I79_017852, Small ribosomal subunit protein uS4, Cricetulus griseus

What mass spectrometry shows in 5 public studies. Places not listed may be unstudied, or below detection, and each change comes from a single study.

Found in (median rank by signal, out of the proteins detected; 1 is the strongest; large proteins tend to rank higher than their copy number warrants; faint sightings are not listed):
- CHO-K1GS cells [no. 68 of 4700 (1 study)]
- CHO-K1 cells [no. 150 of 3700 (4 studies, 85 to 1200)]

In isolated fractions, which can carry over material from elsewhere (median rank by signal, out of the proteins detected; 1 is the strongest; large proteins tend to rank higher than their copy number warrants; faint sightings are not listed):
- CHO cells, subcellular fractions pooled [no. 240 of 4600 (1 study)]

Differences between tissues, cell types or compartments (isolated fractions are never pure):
- small extracellular vesicles vs soluble host cell protein, late death phase [Cricetulus griseus CHO-K1 cells]: quantified only in EV late death (n=2)